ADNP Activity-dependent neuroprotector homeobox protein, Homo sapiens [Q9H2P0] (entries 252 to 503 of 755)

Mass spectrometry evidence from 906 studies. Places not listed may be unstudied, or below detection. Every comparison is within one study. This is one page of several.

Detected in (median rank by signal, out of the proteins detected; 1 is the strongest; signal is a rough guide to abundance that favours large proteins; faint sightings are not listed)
• brain organoids (Homo sapiens with Oropouche virus) [rank 1700 of 5200 (1 study)]
• Flp-In 293 cells [rank 2000 of 7700 (1 study)]
• 22Rv1 cells [rank 1700 of 5600 (6 studies, 1000 to 3900)]
• dermal microvascular endothelial cells [rank 1900 of 6700 (2 studies, 1600 to 2200)]
• Caco-2 cells [rank 1700 of 5200 (5 studies, 1100 to 2000)]
• UM-UC-3 cells [rank 1700 of 5200 (1 study)]
• THP-1 macrophages (Homo sapiens with Vaccinia virus) [rank 2000 of 7200 (1 study)]
• RD cells [rank 2100 of 7700 (2 studies, 940 to 3200)]
• KARPAS-45 cells [rank 1400 of 3400 (1 study)]
• KM12C cells [rank 1900 of 6800 (1 study)]
• peripheral blood leukemia cells [rank 1800 of 5600 (3 studies, 1700 to 1900)]
• mesenchymal stem cells [rank 1900 of 6900 (2 studies, 1900 to 2000)]
• HT-29 cells [rank 2000 of 7100 (6 studies, 500 to 3000)]
• kidney tubular epithelial cells [rank 2300 of 9200 (1 study)]
• cerebral organoids [rank 1800 of 5700 (8 studies, middle half 1400 to 2100)]
• A431 cells [rank 2100 of 8000 (2 studies, 1500 to 2700)]
• luminal progenitor cells [rank 1800 of 5800 (1 study)]
• IGROV1 cells [rank 1700 of 5200 (1 study)]
• NB4 cells [rank 1700 of 4900 (2 studies, 1400 to 2000)]
• OVCAR-3 cells [rank 2200 of 8700 (2 studies, 960 to 3500)]
• 1411H cells [rank 1100 of 2100 (1 study)]
• KG-1a cells [rank 1800 of 6000 (1 study)]
• U1 cells (Homo sapiens with Human immunodeficiency virus 1) [rank 1900 of 6400 (1 study)]
• BT-549 cells [rank 1800 of 5900 (4 studies, 690 to 2000)]
• N/TERT keratinocytes [rank 1700 of 4700 (1 study)]
• VM-Cub-1 cells [rank 1200 of 2400 (1 study)]
• brainstem organoids [rank 1300 of 3000 (1 study)]
• prostate cancer cells [rank 2200 of 8400 (2 studies, 2000 to 2500)]
• cultured cancer cells [rank 2200 of 8300 (1 study)]
• KM12SM cells [rank 2000 of 6700 (1 study)]
• MelJuSo cells [rank 1700 of 5000 (2 studies, 1400 to 2100)]
• CHME3 cells [rank 1500 of 3800 (1 study)]
• NCM460 cells [rank 910 of 1300 (1 study)]
• HMy2.C1R cells [rank 2200 of 7700 (1 study)]
• hCMEC/D3 cells [rank 1800 of 5500 (2 studies, 1200 to 2500)]
• SKM-1 cells [rank 1900 of 6000 (1 study)]
• IMR-32 cells [rank 1400 of 3200 (1 study)]
• A2780 cells [rank 2200 of 7300 (3 studies, 2000 to 2900)]
• Caki-2 cells [rank 1500 of 3300 (1 study)]
• HEK293T cells [rank 1900 of 5800 (35 studies, middle half 1400 to 2500)]
• HPAF-II cells [rank 1800 of 4900 (1 study)]
• HFFF-TERT fibroblasts (Homo sapiens with human cytomegalovirus) [rank 2000 of 5800 (1 study)]
• breast [rank 2000 of 5900 (1 study)]
• SW1463 cells [rank 2400 of 8600 (1 study)]
• HEL92.1.7 cells [rank 2000 of 5800 (1 study)]
• HUVEC-CS cells [rank 2000 of 5900 (1 study)]
• HEK293T cells (Homo sapiens with Severe acute respiratory syndrome coronavirus 2) [rank 1900 of 5200 (1 study)]
• HSMM-C3 cells [rank 1700 of 4100 (1 study)]
• SK-MEL-2 cells [rank 2100 of 6600 (1 study)]
• U-87 MG cells [rank 2300 of 7900 (2 studies, 2100 to 2500)]
• A549-ACE2 cells (Homo sapiens with Severe acute respiratory syndrome coronavirus 2) [rank 2000 of 5700 (3 studies, 580 to 3100)]
• low-grade serous ovarian carcinoma cell lines [rank 2000 of 5500 (1 study)]
• SW1710 cells [rank 1300 of 2500 (1 study)]
• NCI-H838 cells [rank 1500 of 3100 (1 study)]
• A549 cells [rank 2100 of 6400 (25 studies, middle half 1300 to 2900)]
• Jurkat cells [rank 2100 of 6500 (15 studies, middle half 1500 to 2500)]
• Hs 578T cells [rank 2000 of 5600 (2 studies, 1000 to 3000)]
• pancreatic duct-like organoids [rank 1900 of 5200 (2 studies, 1500 to 2400)]
• PC-3 and PC-3M cells [rank 1400 of 2600 (1 study)]
• LUHMES cells [rank 1800 of 4700 (2 studies, 1500 to 2200)]
• HFF-1 cells (Homo sapiens with Monkeypox virus) [rank 1500 of 3000 (1 study)]
• LP-1 cells [rank 2400 of 8100 (1 study)]
• HD-MB03 cells [rank 1800 of 4300 (2 studies, 1500 to 2000)]
• foreskin fibroblasts [rank 1900 of 4900 (2 studies, 1500 to 2300)]
• SK-N-BE(2)-C cells [rank 1800 of 4700 (1 study)]
• neural stem cells [rank 2500 of 8400 (2 studies)]
• BLM cells [rank 2400 of 7700 (1 study)]
• OPM-2 cells [rank 2400 of 8100 (1 study)]
• A549-ACE2 cells [rank 2000 of 5700 (3 studies, 580 to 3100)]
• GSC456 glioblastoma stem cells [rank 2300 of 7000 (1 study)]
• SiHa cells (Homo sapiens with Human papillomavirus type 16) [rank 1700 of 3900 (1 study)]
• MDA-MB-231 cells [rank 1900 of 4900 (29 studies, middle half 1600 to 2200)]
• PC-3 cells [rank 2000 of 5200 (9 studies, middle half 1700 to 2000)]
• pluripotent stem cells [rank 2100 of 5600 (1 study)]
• AML blasts [rank 2100 of 5800 (2 studies, 1700 to 2500)]
• A375R cells [rank 2100 of 5600 (1 study)]
• iPS cells [rank 1700 of 3800 (4 studies, 1400 to 3400)]
• HFFF2 cells [rank 2200 of 6700 (1 study)]
• HK-2 cells [rank 1900 of 4600 (2 studies, 1000 to 2800)]
• bone marrow plasma cells [rank 1900 of 4900 (2 studies, 1800 to 2100)]
• prostate cancer organoids [rank 2300 of 7100 (1 study)]
• NCI-H1568 cells [rank 2300 of 7200 (1 study)]
• memory T cells [rank 2100 of 5500 (1 study)]
• MV4-11 cells [rank 2200 of 6300 (6 studies, 930 to 3600)]
• frontal lobe [rank 1500 of 3000 (1 study)]
• soleus muscle [rank 2100 of 5800 (1 study)]
• pelvis bone marrow [rank 2100 of 5500 (1 study)]
• CD8+ CAR-T cells [rank 2200 of 6400 (1 study)]
• peripheral blood AML blasts [rank 2100 of 5500 (1 study)]
• CD4+CCR6+ T cells [rank 2000 of 5000 (1 study)]
• skin [rank 1900 of 4700 (3 studies, 1600 to 3100)]
• glioblastoma stem cells [rank 1500 of 2900 (2 studies, 1400 to 1700)]
• HBEC3-KT cells [rank 1900 of 4600 (1 study)]
• AML cells [rank 2200 of 5800 (4 studies, 840 to 3700)]
• iPSC-derived dopaminergic neurons [rank 2600 of 8800 (1 study)]
• colon organoids [rank 2100 of 5400 (2 studies, 2000 to 2100)]
• ARPE-19 cells [rank 2300 of 6600 (2 studies, 1300 to 3300)]
• HT-1080 cells [rank 2200 of 6200 (4 studies, 1400 to 2700)]
• MFM223 and MDA-MB-231 cells [rank 2400 of 6900 (1 study)]
• kidney organoids [rank 1800 of 3800 (2 studies, 1700 to 1800)]
• RPMI-8226 cells [rank 2300 of 6200 (2 studies, 1200 to 3300)]
• HFFF2 cells (Homo sapiens with Human betaherpesvirus 5) [rank 2400 of 6800 (1 study)]
• OVSAHO cells [rank 2000 of 5000 (1 study)]
• BJ-5ta cells [rank 2300 of 6400 (1 study)]
• lung [rank 2700 of 8800 (3 studies, 2500 to 3300)]
• MM.1S cells [rank 2200 of 5600 (8 studies, middle half 1600 to 2600)]
• MNT-1 cells [rank 2200 of 5800 (2 studies, 1800 to 2600)]
• 92-1 cells [rank 1600 of 2900 (1 study)]
• MCF10A cells [rank 2200 of 6000 (8 studies, middle half 1800 to 2400)]
• DLD-1 cells [rank 1800 of 3800 (9 studies, middle half 1800 to 2200)]
• osteoblasts [rank 2500 of 7100 (1 study)]
• NCI-H1975 cells [rank 2200 of 5500 (2 studies, 1600 to 2700)]
• spleen [rank 1700 of 3200 (1 study)]
• colorectal tumor [rank 2600 of 8000 (2 studies, 1300 to 3900)]
• leukemic stem/progenitor cells [rank 2600 of 7800 (1 study)]
• EBC-1 cells [rank 2500 of 7100 (1 study)]
• U251 cells [rank 2400 of 6600 (2 studies, 2400 to 2500)]
• NIH:OVCAR-3 cells [rank 2100 of 4900 (1 study)]
• fibroblasts (Homo sapiens with human cytomegalovirus) [rank 2400 of 6600 (1 study)]
• naive T cells [rank 2200 of 5400 (1 study)]
• astrocytes (Homo sapiens with Human immunodeficiency virus 1 with Severe acute respiratory syndrome coronavirus 2) [rank 2200 of 5600 (1 study)]
• LX-2 cells [rank 2600 of 7300 (2 studies, 1700 to 3400)]
• ChiPS4 cells [rank 1900 of 3900 (1 study)]
• bladder cancer cell lines [rank 2100 of 4900 (1 study)]
• A1847 cells [rank 2000 of 4400 (1 study)]
• K562 cells [rank 2400 of 6500 (18 studies, middle half 1500 to 3300)]
• LPS141 cells [rank 2500 of 6600 (1 study)]
• CD4+ CAR-T cells [rank 2200 of 5100 (1 study)]
• HepG2 cells [rank 2500 of 6400 (18 studies, middle half 1800 to 3200)]
• Huh7 cells [rank 2600 of 7400 (9 studies, middle half 1300 to 3100)]
• H4 cells [rank 2200 of 5100 (1 study)]
• AC16 cells [rank 2500 of 6500 (2 studies, 2300 to 2600)]
• WM239A cells [rank 2600 of 7200 (1 study)]
• BT40 cells [rank 2100 of 4600 (1 study)]
• WPMY-1 cells [rank 1700 of 3100 (1 study)]
• LS174T cells [rank 2200 of 4700 (2 studies, 1900 to 2500)]
• MOLM-13 cells [rank 2800 of 7600 (2 studies, 1700 to 3800)]
• QBI-293 cells [rank 2600 of 7000 (1 study)]
• SK-OV-3 cells [rank 2200 of 4800 (3 studies, 2200 to 3300)]
• DKFZ-BT66 cells [rank 2400 of 5700 (1 study)]
• Huh1 cells [rank 2400 of 5900 (2 studies, 1900 to 3000)]
• colon cancer cells [rank 2500 of 6100 (1 study)]
• induced regulatory T cells [rank 1900 of 3500 (1 study)]
• vertebra bone marrow [rank 2400 of 5400 (1 study)]
• iPSC-derived astrocytes [rank 2600 of 6800 (4 studies, 2200 to 3100)]
• AMO-1 cells [rank 2000 of 3900 (2 studies, 1100 to 3000)]
• Caki-1 cells [rank 1900 of 3400 (1 study)]
• breast tumor [rank 2200 of 4600 (5 studies, 1900 to 3900)]
• astrocytes (Homo sapiens with Severe acute respiratory syndrome coronavirus 2) [rank 2400 of 5600 (1 study)]
• peripheral blood mononuclear cells [rank 2500 of 6100 (4 studies, 1500 to 3700)]
• A431/CCKBR cells [rank 1900 of 3500 (1 study)]
• Ramos cells [rank 2400 of 5500 (4 studies, 2000 to 3700)]
• MO3.13 cells [rank 1800 of 3200 (1 study)]
• NCI-H2030 cells [rank 2500 of 5600 (2 studies, 2300 to 2600)]
• LN-229 cells [rank 1800 of 2900 (1 study)]
• thymus [rank 1800 of 3100 (1 study)]
• EA.hy926 cells [rank 2900 of 7900 (2 studies, 2600 to 3300)]
• skin fibroblasts [rank 2100 of 4100 (3 studies, 1200 to 3200)]
• NT2-D1 cells [rank 2300 of 4800 (1 study)]
• RD cells (Homo sapiens with Enterovirus A71) [rank 1700 of 2600 (1 study)]
• patient-derived glioblastoma cells [rank 2100 of 4100 (1 study)]
• liver [rank 2800 of 6700 (2 studies, 2700 to 2900)]
• astrocytes [rank 2500 of 5600 (1 study)]
• pleura [rank 2500 of 5500 (1 study)]
• esophagus [rank 2300 of 4700 (2 studies, 1500 to 3200)]
• kidney tubules [rank 2400 of 5000 (1 study)]
• lymphoma cell lines [rank 3300 of 9100 (1 study)]
• lung microvascular endothelial cells [rank 2300 of 4600 (1 study)]
• induced hepatocytes [rank 2600 of 5900 (1 study)]
• ES-2 cells [rank 2400 of 4800 (1 study)]
• HSC-6 cells [rank 2000 of 3200 (1 study)]
• HPNE cells [rank 2400 of 4900 (1 study)]
• RMG-1 cells [rank 1700 of 2500 (1 study)]
• ABC-1 cells [rank 2000 of 3300 (1 study)]
• SU-DIPGXIII cells [rank 1800 of 2600 (1 study)]
• KURAMOCHI cells [rank 2500 of 5100 (1 study)]
• HFF-1 cells [rank 2400 of 4700 (4 studies, 1400 to 4900)]
• pericytes [rank 2800 of 6500 (1 study)]
• metastatic pancreatic ductal adenocarcinoma tumor [rank 2900 of 7000 (1 study)]
• trophectoderm-like cells [rank 3300 of 8600 (1 study)]
• skull bone marrow [rank 2300 of 4300 (1 study)]
• transplanted colon organoids [rank 2400 of 4700 (1 study)]
• NCI-H23 cells [rank 2800 of 6100 (2 studies, 1600 to 3900)]
• activated CD4+ T cells [rank 2100 of 3400 (1 study)]
• HGEK-16 gingival keratinocytes (Homo sapiens with Aggregatibacter aphrophilus) [rank 2000 of 3300 (1 study)]
• PANC-1 cells [rank 3000 of 7200 (4 studies, 1200 to 3400)]
• brain endothelial cells [rank 3300 of 8500 (1 study)]
• THP-1 macrophages [rank 2600 of 5500 (5 studies, 2000 to 3700)]
• tumor pericytes [rank 2700 of 5600 (1 study)]
• OECM-1 cells [rank 2900 of 6700 (1 study)]
• H460 cells [rank 2900 of 6500 (1 study)]
• iPSC-derived microglia [rank 2900 of 6700 (2 studies, 1700 to 4200)]
• pericytes (Homo sapiens with Severe acute respiratory syndrome coronavirus 2) [rank 2900 of 6500 (1 study)]
• pancreas [rank 2800 of 6200 (3 studies, 2800 to 3100)]
• 143B cells [rank 2400 of 4500 (1 study)]
• pancreatic stellate cells [rank 2400 of 4200 (1 study)]
• organotypic epidermis [rank 3000 of 6700 (1 study)]
• monocyte-derived macrophages [rank 2900 of 6200 (2 studies, 2000 to 3800)]
• chronic lymphocytic leukemia cells [rank 2300 of 3800 (3 studies, 1600 to 2700)]
• HGEK-16 gingival keratinocytes [rank 2000 of 3100 (1 study)]
• MCF7-TR cells [rank 2100 of 3100 (1 study)]
• SNU-387 cells [rank 2900 of 6300 (2 studies, 2100 to 3700)]
• SK-MEL-239 cells [rank 2500 of 4700 (1 study)]
• ovarian carcinoma [rank 2400 of 4400 (1 study)]
• SeAx cells [rank 2200 of 3500 (1 study)]
• pericytes (Homo sapiens with Human immunodeficiency virus 1 with Severe acute respiratory syndrome coronavirus 2) [rank 3000 of 6500 (1 study)]
• cardiac organoids [rank 3000 of 6600 (1 study)]
• keratinocytes [rank 2400 of 4200 (3 studies, 1300 to 2500)]
• EGI-1 cells [rank 2800 of 5800 (1 study)]
• stem cell-derived islets [rank 2500 of 4700 (1 study)]
• choroid plexus organoids [rank 2900 of 6300 (1 study)]
• LGG275 astrocytoma cells [rank 2700 of 5300 (1 study)]
• colorectal adenoma [rank 2700 of 5200 (2 studies, 2100 to 3200)]
• cancer-associated fibroblasts [rank 3000 of 6700 (2 studies, 2700 to 3400)]
• lung adenocarcinoma cells [rank 3100 of 7100 (2 studies, 530 to 5800)]
• teratoma [rank 2200 of 3400 (1 study)]
• HGEK-16 gingival keratinocytes (Homo sapiens with Aggregatibacter actinomycetemcomitans) [rank 2200 of 3300 (1 study)]
• DKFZ-BT40 cells [rank 2800 of 5600 (1 study)]
• hepatocytes [rank 2800 of 5200 (1 study)]
• brain [rank 2900 of 5700 (2 studies, 2800 to 2900)]
• dentate gyrus [rank 2700 of 4900 (1 study)]
• valve interstitial cells [rank 3300 of 7600 (1 study)]
• Capan-2 cells [rank 2700 of 4900 (1 study)]
• BeWo b30 cells [rank 2400 of 4000 (1 study)]
• brain microvascular endothelial cells [rank 3100 of 6500 (2 studies)]
• HGEK-16 gingival keratinocytes (Homo sapiens with Aggregatibacter aphrophilus with Aggregatibacter actinomycetemcomitans) [rank 2200 of 3300 (1 study)]
• liver sinusoidal endothelial cells [rank 3200 of 6800 (1 study)]
• umbilical vein endothelial cells [rank 3000 of 5900 (3 studies, 2000 to 3400)]
• lung endothelial cells [rank 3600 of 8500 (1 study)]
• bronchial epithelial cells (Homo sapiens with Severe acute respiratory syndrome coronavirus 2) [rank 2900 of 5400 (1 study)]
• aortic endothelial cells [rank 3600 of 8600 (1 study)]
• synovial membrane [rank 3300 of 7000 (1 study)]
• HUVEC [rank 3200 of 6500 (5 studies, 1300 to 4600)]
• kidney endothelial cells [rank 3600 of 8500 (1 study)]
• Expi293F cells [rank 2300 of 3400 (1 study)]
• stem cell-derived cardiomyocyte aggregates [rank 2500 of 4000 (1 study)]
• enteroids [rank 3200 of 6300 (1 study)]
• iPSC-derived cardiomyocyte differentiation culture [rank 2600 of 4400 (1 study)]
• bronchial epithelial cells (Homo sapiens with Severe acute respiratory syndrome-related coronavirus) [rank 2900 of 5400 (1 study)]
• bronchial epithelial cells [rank 3000 of 5500 (1 study)]
• MRC-5 cells [rank 2800 of 4700 (2 studies, 1500 to 4000)]
• hematopoietic stem cells [rank 2400 of 3500 (1 study)]
• kidney tubulointerstitium [rank 3300 of 6800 (1 study)]
• DU145 cells [rank 3200 of 6200 (2 studies, 3100 to 3400)]
• VL-17A cells [rank 3200 of 6100 (1 study)]
• RCC4 cells [rank 3300 of 6300 (1 study)]
• T cells [rank 2900 of 5100 (3 studies, 2300 to 3200)]
• endothelial cells [rank 2700 of 4300 (1 study)]
• iPSC-derived endothelial cells [rank 3400 of 6700 (1 study)]
• pancreatic tumor [rank 3800 of 8200 (2 studies, 3300 to 4200)]
• colon [rank 2800 of 4400 (3 studies, 1300 to 3100)]
• pancreatic islets [rank 3400 of 6900 (1 study)]